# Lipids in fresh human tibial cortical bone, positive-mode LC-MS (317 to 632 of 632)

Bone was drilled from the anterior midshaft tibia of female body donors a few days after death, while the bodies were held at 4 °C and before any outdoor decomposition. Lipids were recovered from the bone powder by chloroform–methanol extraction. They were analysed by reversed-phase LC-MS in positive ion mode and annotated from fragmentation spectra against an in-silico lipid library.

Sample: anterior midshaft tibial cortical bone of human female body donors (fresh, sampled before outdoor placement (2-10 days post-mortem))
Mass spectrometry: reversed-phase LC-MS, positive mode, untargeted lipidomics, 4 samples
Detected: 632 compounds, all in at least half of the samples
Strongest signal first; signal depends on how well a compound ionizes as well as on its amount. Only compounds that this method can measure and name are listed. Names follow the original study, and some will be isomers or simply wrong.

compound	seen_in
PC O-20:4_16:1	4/4
TG 12:0_12:0_14:0	4/4
Cer 18:1;O/18:0	4/4
TG 14:0_15:0_16:0	4/4
TG O-18:1_18:1_18:2	4/4
TG O-18:0_16:0_18:1	4/4
TG 16:0_16:0_17:0	4/4
TG O-16:0_16:0_22:5	4/4
HexCer 18:1;O2/23:0;O	4/4
TG O-16:0_16:0_22:4	4/4
Cer 20:1;O2/24:0	4/4
TG O-16:0_14:0_18:2	4/4
TG 18:4_16:0_16:0	4/4
LPC O-18:2	4/4
Cer 18:0;O2/24:1	4/4
TG 12:0_12:0_14:1	4/4
TG 18:0_18:1_20:5	4/4
Cer 18:0;O2/22:0	4/4
TG O-18:0_18:1_18:1	4/4
TG O-20:4_6:0_18:1	4/4
SM 18:0;O3/16:0	4/4
SM 18:0;O3/16:1	4/4
LPC 20:4	4/4
HexCer 17:0;O3/24:0;O	4/4
TG O-16:1_14:0_16:0	4/4
TG 20:0_16:0_16:0	4/4
Cer 18:0;O2/24:0	4/4
TG 16:1_17:1_18:1	4/4
LPE 16:0	4/4
TG O-14:1_18:1_18:1	4/4
TG 16:0_18:1_21:0	4/4
Hex2Cer 18:1;O2/24:2	4/4
Cer 18:0;O2/18:0	4/4
TG 15:0_12:0_16:0	4/4
TG 15:0_18:2_18:3	4/4
TG 18:0_18:1_22:6	4/4
TG 16:0_14:0_18:1	3/4
Cer 19:1;O2/24:1	4/4
Cer 18:0;O3/16:0	4/4
Hex2Cer 18:1;O2/23:0	4/4
PC 9:0_24:0	4/4
PC 17:0_18:1	4/4
TG 16:0_12:0_14:0	4/4
TG 20:0_18:1_20:4	4/4
DG 18:1_22:4	4/4
DG 18:1_22:5	4/4
TG 18:1_14:2_18:1	4/4
DG 18:3_18:2	4/4
Cer 18:1;O/22:0;O	4/4
DG 16:0_22:4	4/4
Cer 18:1;O2/26:1	4/4
TG 16:0_18:0_18:0	4/4
Hex3Cer 18:1;O2/24:0	4/4
LPC 14:0	4/4
PC 25:0_14:0	4/4
Cer 18:2;O2/22:1	4/4
TG O-16:0_18:1_22:5	4/4
Cer 18:1;O2/16:1	4/4
Cer 18:0;O3/16:1	4/4
CAR 16:0	4/4
DG 18:1_22:6	4/4
TG 16:1_8:0_14:1	4/4
TG 18:0_14:3_18:2	4/4
CAR 20:1	4/4
PE 19:1_16:0	4/4
Cer 18:2;O2/24:2	4/4
PS 18:0_18:1	4/4
TG 12:0_12:0_12:0	4/4
TG 18:3_18:2_18:2	4/4
SM 18:2;O2/18:3	4/4
Cer 18:0;O2/14:0	4/4
DG 14:0_18:3	4/4
HexCer 18:1;O2/25:0	4/4
LPS 18:0	4/4
Hex3Cer 18:0;O3/22:0	4/4
Hex3Cer 18:1;O2/22:0	4/4
LPC 20:2	4/4
HexCer 18:1;O2/25:0;O	4/4
TG 15:0_16:1_18:1	4/4
TG 20:1_18:1_18:2	4/4
PC 16:0_22:3	4/4
TG O-16:1_18:2_18:2	4/4
TG 20:5_17:1_18:2	4/4
HexCer 21:1;O/17:0	4/4
HexCer 20:0;O2/16:0	4/4
TG 15:0_18:2_18:2	4/4
Cer 18:0;O/24:0	4/4
HexCer 21:0;O2/17:0	4/4
CAR 18:0	4/4
TG 34:2	4/4
TG 14:0_16:0_22:6	4/4
PC 16:1_23:1	4/4
PC 17:0_20:1	4/4
TG 17:0_18:2_18:2	4/4
TG 16:0_18:1_22:0	4/4
Cer 18:0;O3/16:0;O	4/4
TG O-18:0_14:0_16:0	4/4
TG O-12:1_6:0_18:3	4/4
PC 17:0_18:2	4/4
TG 16:0_12:0_18:3	4/4
PE 28:1_18:1	4/4
LPC 20:0	4/4
TG 18:0_18:0_18:3	4/4
TG 16:0_14:0_14:0	4/4
CE 20:5	4/4
PC 19:1_18:1	4/4
DG 16:0_16:0	4/4
LPC 15:0	4/4
TG 18:1_18:1_20:3	4/4
Cer 18:0;O2/23:0	4/4
TG 16:1_16:1_20:5	4/4
LPC O-18:3	4/4
HexCer 17:0;O3/26:0;O	4/4
LPC O-16:2	4/4
PC 19:1_20:1	4/4
Cer 18:1;O2/26:2	4/4
TG O-16:0_14:0_16:0	4/4
TG 18:1_18:1_22:0	4/4
Hex3Cer 18:1;O2/16:0	4/4
HexCer 20:0;O2/18:2	4/4
HexCer 20:1;O/18:2	4/4
Cer 18:2;O2/24:1	4/4
TG 18:1_18:2_24:1	4/4
TG 27:0_6:0_18:1	4/4
TG 16:1_17:0_18:2	4/4
PC O-20:3_16:0	4/4
TG 18:3_17:1_18:2	4/4
HexCer 22:1;O2/17:0	4/4
TG 10:0_14:0_14:0	4/4
Cer 18:0;O/16:0	4/4
TG 16:0_16:1_20:5	4/4
HexCer 18:1;O2/24:0;O	4/4
Cer 18:1;O2/18:2	4/4
Cer 18:0;O/22:0	4/4
Cer 19:1;O2/18:0	4/4
SM 18:1;O3/24:1	4/4
Cer 18:0;O3/18:2	4/4
TG 18:1_18:1_24:1	4/4
PC 19:1_19:1	4/4
HexCer 18:1;O2/26:0;O	4/4
Cer 18:0;O2/20:0	4/4
PE 16:1_18:1	4/4
LPC 19:0	4/4
TG 18:1_14:0_14:0	4/4
PE P-18:0_20:4	4/4
LPE 18:0	4/4
TG 18:1_18:1_20:5	4/4
Cer 18:1;O2/24:3	4/4
TG 18:0_16:0_17:1	4/4
HexCer 18:0;O2/22:0;O	4/4
Coenzyme Q8	4/4
TG O-16:0_18:2_22:5	4/4
TG 18:1_20:2_22:4	4/4
HexCer 18:0;O/18:2	4/4
PG 30:0_18:1	4/4
TG O-18:0_16:0_22:5	4/4
TG 18:0_18:0_18:0	4/4
HexCer 18:1;O2/22:0;O	4/4
CAR 18:1	4/4
CE 18:2	4/4
Cer 18:1;O2/24:2	4/4
Cer 18:1;O2/24:0;O	4/4
TG 15:0_18:1_18:1	4/4
PE 16:0_18:1	4/4
Cer 20:0;O3/26:0	4/4
TG 16:0_14:0_17:0	4/4
Cer 22:0;O2/24:0;O	4/4
TG 18:2_18:2_22:6	4/4
Cer 18:2;O3/26:0	4/4
TG 17:0_18:1_22:4	4/4
Cer 18:0;O2/17:0	4/4
TG 18:4_14:0_18:1	4/4
Cer 18:1;O/18:0;O	4/4
TG 16:1_6:0_9:0	4/4
PI 18:0_20:4	4/4
TG 19:1_18:1_20:1	4/4
TG O-18:0_18:2_22:5	4/4
TG 16:0_17:0_18:0	4/4
PE 16:0_19:0	4/4
Cer 22:0;O2/26:0;O	4/4
Cer 18:0;O3/18:1	4/4
PC 16:0_20:4	4/4
HexCer 22:1;O2/16:0	4/4
HexCer 19:2;O2/16:0;O	4/4
Cer 18:2;O2/16:0	4/4
Coenzyme Q10	4/4
Cer 20:0;O3/24:0	4/4
LPC 19:1	4/4
TG 4:0_12:0_16:1	4/4
Hex2Cer 18:1;O2/18:0	4/4
TG 6:0_12:2_18:3	4/4
TG 6:0_12:2_18:2	4/4
TG 6:0_18:1_18:1	3/4
PE 18:1_18:1	4/4
LPC 17:1	4/4
HexCer 19:2;O2/18:0;O	4/4
TG 16:0_16:0_24:0	4/4
HexCer 19:2;O2/17:0;O	4/4
PA O-14:1_18:0	4/4
PC 16:1_18:1	4/4
Cer 19:2;O2/23:0;O	4/4
TG 16:1_20:3_20:5	4/4
TG 16:1_6:0_12:2	4/4
TG 18:1_18:2_24:2	4/4
Cer 16:1;O2/18:1	4/4
Cer 18:2;O2/24:0;O	4/4
Cer 18:0;O3/24:0;O	4/4
Cer 20:0;O2/24:0	4/4
TG O-18:0_18:1_22:5	4/4
TG 6:0_6:0_21:1	4/4
Cer 20:0;O2/24:0;O	4/4
Cer 18:0;O3/20:0;O	4/4
TG 15:0_6:0_11:1	4/4
TG 18:0_14:0_16:0	4/4
Cer 18:1;O3/23:0;O	4/4
Cer 18:2;O2/17:0	4/4
Hex2Cer 18:1;O2/20:0	4/4
TG 18:1_18:1_24:0	4/4
Cer 18:0;O3/25:0;O	4/4
Cer 18:2;O2/23:1	4/4
Cer 17:1;O3/24:1	4/4
TG 18:0_18:1_19:0	4/4
TG O-18:0_16:0_22:4	4/4
Cer 20:0;O3/24:0;O	4/4
Hex2Cer 18:0;O2/24:0	4/4
HexCer 22:1;O2/18:1	4/4
HexCer 21:1;O2/18:1	4/4
LPE O-18:1	4/4
Cer 19:1;O2/24:2	4/4
Cer 22:0;O2/25:0;O	4/4
PG 19:1_18:1	4/4
TG O-18:0_18:1_22:4	4/4
TG 16:0_18:1_24:0	4/4
TG 6:0_9:0_18:1	4/4
Cer 18:2;O2/14:0	4/4
Cer 17:1;O3/24:0	4/4
Cer 19:0;O2/24:0	4/4
PE 19:1_18:1	4/4
TG 16:0_18:1_23:1	4/4
CAR 16:1	4/4
Hex2Cer 19:0;O2/17:0	4/4
Cer 17:0;O3/25:0;O	3/4
PE 16:1_16:1	4/4
CE 20:4	4/4
TG 16:1_14:1_18:1	4/4
Cer 20:0;O3/26:0;O	3/4
PG 15:0_17:0	4/4
Cer 18:1;O/26:0;O	3/4
Cer 18:0;O2/26:1	3/4
Cer 18:0;O3/20:1;O	4/4
Cer 18:2;O2/16:0;O	4/4
Cer 20:0;O3/25:0;O	4/4
Cer 17:1;O2/14:0	4/4
Cer 18:0;O3/21:0;O	3/4
Cer 19:0;O2/17:0;O	4/4
HexCer 19:2;O2/18:1;O	4/4
DG 25:1_6:0	4/4
CAR 18:2	4/4
Cer 19:2;O2/13:0	4/4
Cer 18:0;O3/18:2;2O	4/4
CE 18:1	4/4
TG O-12:0_9:0_10:1	4/4
PE 16:1_14:0	4/4
PE 19:1_19:1	4/4
Cer 14:1;O2/22:1	3/4
Cer 22:0;O2/25:0	4/4
Cer 19:2;O2/14:0;O	4/4
TG O-20:1_15:0_16:0	4/4
Cer 18:0;O3/23:0;O	4/4
Cer 16:0;O2/24:0	4/4
PE 15:0_16:1	4/4
Cer 20:1;O2/25:0	4/4
HexCer 21:1;O2/17:1	4/4
TG 18:4_6:0_9:0	4/4
Cer 18:0;O3/22:0;O	4/4
PI 16:0_16:1	4/4
Coenzyme Q9	3/4
TG 18:1_18:1_23:0	4/4
TG 6:0_9:0_20:3	4/4
PI 16:0_19:0	4/4
PE 16:0_16:0	4/4
TG 15:0_10:1_10:1	3/4
TG 19:1_6:0_6:0	4/4
TG 16:0_18:1_23:0	4/4
TG 6:0_10:1_17:1	4/4
TG 6:0_10:0_12:2	4/4
PE 17:1_19:1	4/4
TG 6:0_9:0_18:2	4/4
Cer 18:1;O2/20:1	4/4
Cer 19:2;O2/16:0;O	4/4
DG 6:0_18:2	4/4
Cer 18:0;O3/18:0	3/4
Cer 17:0;O3/26:0;O	2/4
Cer 18:0;O2/18:2	3/4
Cer 19:1;O2/18:1	2/4
PG 16:0_18:1	4/4
PI 16:0_18:1	3/4
Cer 18:0;O3/25:0	2/4
Cer 18:1;O3/18:1	4/4
TG 16:0_6:0_9:0	3/4
Cer 20:1;O2/17:0;O	2/4
PG 16:0_16:1	4/4
DG 18:2_11:1	4/4
PE 15:0_16:0	2/4
CE 16:2	2/4
Cer 18:1;O3/22:0;O	2/4
Cer 22:1;O2/25:0;O	2/4
TG O-12:1_9:0_10:1	2/4
CE 16:0	2/4
Cer 17:1;O2/16:1	3/4
PE 15:0_15:0	4/4
CE 16:1	2/4
TG O-18:1_16:0_17:0	3/4
Cer 19:2;O2/26:6	3/4
TG 6:0_6:0_21:0	2/4
Cer 18:2;O2/18:2	2/4